**Os01g0276100 (Isocitrate dehydrogenase), Oryza sativa**

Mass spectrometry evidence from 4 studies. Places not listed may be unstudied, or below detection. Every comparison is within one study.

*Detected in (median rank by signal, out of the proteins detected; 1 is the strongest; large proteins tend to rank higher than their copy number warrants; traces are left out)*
* leaf  #750 of 7800 (3 studies, 720 to 2000)
* cultured cells  #580 of 1900 (1 study)
* seed  #2100 of 6000 (1 study)

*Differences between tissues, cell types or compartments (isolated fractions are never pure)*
* seed vs leaf, in Oryza sativa: 3.5× lower (n=3)